**Ap3A photoaffinity probe versus a scaffold-free control compound in human HEK293T cell lysate**

Ap3A (diadenosine triphosphate) rises in stressed cells and may signal stress as an alarmone. Here a non-hydrolysable Ap3A analogue with a UV-activated diazirine crosslinker and a desthiobiotin handle was photo-crosslinked to proteins in HEK293T lysate, and the labelled proteins were pulled down on streptavidin. The control used a compound carrying the same crosslinker and tag but no diadenosine polyphosphate, so proteins that are higher with the probe are attributed to the Ap3A part of the molecule.

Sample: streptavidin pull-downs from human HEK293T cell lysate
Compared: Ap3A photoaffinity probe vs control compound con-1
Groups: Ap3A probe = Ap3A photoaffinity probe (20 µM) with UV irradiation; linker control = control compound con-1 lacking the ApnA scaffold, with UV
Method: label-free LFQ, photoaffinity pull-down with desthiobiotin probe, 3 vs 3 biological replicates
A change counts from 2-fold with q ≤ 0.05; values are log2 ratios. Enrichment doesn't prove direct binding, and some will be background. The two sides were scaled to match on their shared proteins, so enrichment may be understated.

Of 457 proteins tested, 61 were enriched.

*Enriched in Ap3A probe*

| symbol | description | log2 ratio | same direction in |
| --- | --- | --- | --- |
| GLO1 | Lactoylglutathione lyase | +9.1 | 3/3 |
| LDHA | L-lactate dehydrogenase A chain | +7.9 | 3/3 |
| LDHB | L-lactate dehydrogenase B chain | +7.6 | 3/3 |
| FASN | Fatty acid synthase | +5.8 | 3/3 |
| EIF3A | Eukaryotic translation initiation factor 3 subunit A | +5.0 | 3/3 |
| CKB | Creatine kinase B-type | +4.8 | 3/3 |
| EPRS1 | Bifunctional glutamate/proline--tRNA ligase | +4.6 | 3/3 |
| CCT7 | T-complex protein 1 subunit eta | +4.6 | 3/3 |
| HNRNPA2B1 | Heterogeneous nuclear ribonucleoproteins A2/B1 | +4.6 | 3/3 |
| CCT4 | T-complex protein 1 subunit delta | +4.5 | 3/3 |
| IARS1 | Isoleucine--tRNA ligase, cytoplasmic | +4.3 | 3/3 |
| PGK1 | Phosphoglycerate kinase 1 | +4.3 | 3/3 |
| DHX9 | ATP-dependent RNA helicase A | +4.1 | 3/3 |
| MYH9 | Myosin-9 | +4.1 | 3/3 |
| HNRNPA1/HNRNPA1L2 | Heterogeneous nuclear ribonucleoprotein A1 | +4.0 | 3/3 |
| HADHA | Trifunctional enzyme subunit alpha, mitochondrial | +3.6 | 3/3 |
| TCP1 | T-complex protein 1 subunit alpha | +3.6 | 3/3 |
| QARS1 | Glutamine--tRNA ligase | +3.6 | 3/3 |
| CCT8 | T-complex protein 1 subunit theta | +3.5 | 3/3 |
| ECH1 | Delta(3,5)-Delta(2,4)-dienoyl-CoA isomerase, mitochondrial | +3.5 | 3/3 |
| RARS1 | Arginine--tRNA ligase, cytoplasmic | +3.4 | 3/3 |
| NPEPPS | Puromycin-sensitive aminopeptidase | +3.3 | 3/3 |
| GALK1 | Galactokinase | +3.2 | 3/3 |
| AHCY | Adenosylhomocysteinase | +3.0 | 3/3 |
| DARS1 | Aspartate--tRNA ligase, cytoplasmic | +2.9 | 3/3 |
| MDH2 | Malate dehydrogenase, mitochondrial | +2.8 | 3/3 |
| HNRNPU | Heterogeneous nuclear ribonucleoprotein U | +2.7 | 3/3 |
| RPL13 | Large ribosomal subunit protein eL13 | +2.4 | 3/3 |
| RPS9 | Small ribosomal subunit protein uS4 | +2.4 | 3/3 |
| PABPC1 | Polyadenylate-binding protein 1 | +2.3 | 3/3 |
| RPS2 | Small ribosomal subunit protein uS5 | +2.3 | 3/3 |
| LRPPRC | Leucine-rich PPR motif-containing protein, mitochondrial | +2.1 | 3/3 |
| PHGDH | D-3-phosphoglycerate dehydrogenase | +2.0 | 3/3 |
| ILF3 | Interleukin enhancer-binding factor 3 | +1.9 | 3/3 |
| RPL7 | Large ribosomal subunit protein uL30 | +1.3 | 3/3 |

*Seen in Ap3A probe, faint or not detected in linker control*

| gene | protein | replicates detected |
| --- | --- | --- |
| POLR2A | DNA-directed RNA polymerase II subunit RPB1 | 3/3 |
| CPOX | Oxygen-dependent coproporphyrinogen-III oxidase, mitochondrial | 3/3 |
| NLN | Neurolysin, mitochondrial | 3/3 |
| EIF5 | Eukaryotic translation initiation factor 5 | 3/3 |
| ACADM | Medium-chain specific acyl-CoA dehydrogenase, mitochondrial | 3/3 |
| NIPSNAP3A | Protein NipSnap homolog 3A | 3/3 |
| YBX1 | Y-box-binding protein 1 | 3/3 |
| GSTO1 | Glutathione S-transferase omega-1 | 3/3 |
| AK1 | Adenylate kinase isoenzyme 1 | 3/3 |
| SORD | Sorbitol dehydrogenase | 3/3 |
| EIF3L | Eukaryotic translation initiation factor 3 subunit L | 3/3 |
| DECR1 | 2,4-dienoyl-CoA reductase [(3E)-enoyl-CoA-producing], mitochondrial | 3/3 |
| MTAP | S-methyl-5'-thioadenosine phosphorylase | 3/3 |
| PALS2 | Protein PALS2 | 3/3 |
| CTBP1 | C-terminal-binding protein 1 | 3/3 |
| NT5DC1 | 5'-nucleotidase domain-containing protein 1 | 3/3 |
| IARS2 | Isoleucine--tRNA ligase, mitochondrial | 3/3 |
| GPHN | Gephyrin | 3/3 |
| PDXK | Pyridoxal kinase | 3/3 |
| THOP1 | Thimet oligopeptidase | 3/3 |
| IPO5 | Importin-5 | 3/3 |
| HARS1 | Histidine--tRNA ligase, cytoplasmic | 3/3 |
| EMC1 | ER membrane protein complex subunit 1 | 3/3 |
| PDIA3 | Protein disulfide-isomerase A3 | 3/3 |
| SSBP1 | Single-stranded DNA-binding protein, mitochondrial | 3/3 |
| FDPS | Farnesyl pyrophosphate synthase | 3/3 |

Lactoylglutathione lyase (GLO1) and both lactate dehydrogenase chains lead the list. Several subunits of the CCT chaperonin (CCT7, CCT4, TCP1, CCT8) and several cytoplasmic tRNA ligases (EPRS1, IARS1, QARS1, RARS1, DARS1) are also enriched. Enrichment over this control does not by itself show that binding occurs at a nucleotide site.